# ISU1 Iron sulfur cluster assembly protein 1, mitochondrial, Saccharomyces cerevisiae [Q03020]

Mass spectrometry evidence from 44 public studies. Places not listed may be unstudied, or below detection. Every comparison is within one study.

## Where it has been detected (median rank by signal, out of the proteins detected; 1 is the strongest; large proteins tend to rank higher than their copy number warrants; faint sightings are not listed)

* meiotic cells — rank 1200 of 2600 (1 study)
* cultured cells — rank 1700 of 3700 (35 studies, middle half 1300 to 2200)
* colonies — rank 1400 of 2500 (1 study)

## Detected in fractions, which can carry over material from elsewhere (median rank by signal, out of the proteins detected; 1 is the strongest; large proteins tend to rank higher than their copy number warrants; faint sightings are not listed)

* cultured cells, mitochondria — rank 380 of 3500 (2 studies, 340 to 430)
* cultured cells, 3,000 g pellet — rank 730 of 3900 (1 study)
* cultured cells, 1,000 g pellet — rank 1000 of 3900 (1 study)

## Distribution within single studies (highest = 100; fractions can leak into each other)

* fractions of cultured cells: 30 kDa filter retentate 100, 50 kDa filter retentate 56, 100 kDa filter retentate 30
* fractions of cultured cells: 3,000 g pellet 100, 1,000 g pellet 73, 6,000 g pellet 23, 24,000 g pellet 4, down to 12,000 g pellet 2

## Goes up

* Saccharomyces cerevisiae cells grown in synthetic complete glucose medium | ups1Δ vs wild type | 2.3-fold (n=4)
* diploid SK1 budding yeast cells | ndt80 deletion vs wild type, both at 10 h in sporulation medium | 1.9-fold (n=3)
* Saccharomyces cerevisiae BY4741 cells | 2 h glycerol at 37°C vs glucose, wild type | 1.8-fold (n=4)
* whole cells of Saccharomyces cerevisiae strain BY4741 | oleate vs glucose as carbon source | 2.2-fold (n=4)
* haploid Saccharomyces cerevisiae cells grown in SCD medium | glucose starvation in SC medium for 20 h vs exponential growth in glucose medium | 1.7-fold (n=4)

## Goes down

* wild-type Saccharomyces cerevisiae cells grown in SCD medium | tunicamycin (4 h) vs untreated | 1.6-fold (n=4)
* whole-cell extract of alpha-factor G1-arrested Saccharomyces cerevisiae cells | Zeocin vs untreated, in arp8 deletion cells | 1.4-fold (n=3)
* Saccharomyces cerevisiae cells | 2 h recovery vs YPE growth, wild type | 1.7-fold (n=3)
* diploid SK1 budding yeast cells | 10 h vs 0 h in sporulation medium | 1.6-fold (n=3)
* Saccharomyces cerevisiae W303-derived yeast cells | atg13 deletion vs wild type, both under nitrogen starvation | 1.9-fold (n=3)
* Saccharomyces cerevisiae W303-derived yeast cells | atg13 pho81 double deletion vs wild type, both under nitrogen starvation | 2.4-fold (n=3)
* whole-cell homogenate of Saccharomyces cerevisiae (strain SSY122) cells grown in SCD medium | 2 ug/ml tunicamycin (3 h) vs untreated | 2-fold (n=3)
* haploid Saccharomyces cerevisiae cells grown in SCD medium | prior heat shock vs no heat shock, 1 h glucose starvation with antimycin A | 1.6-fold (n=4)

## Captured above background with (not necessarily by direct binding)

* streptavidin pull-downs of desthiobiotin-labeled proteins from Saccharomyces cerevisiae cells | DestniID-Odc1 proximity labeling vs empty-vector control | 2.1-fold (n=3)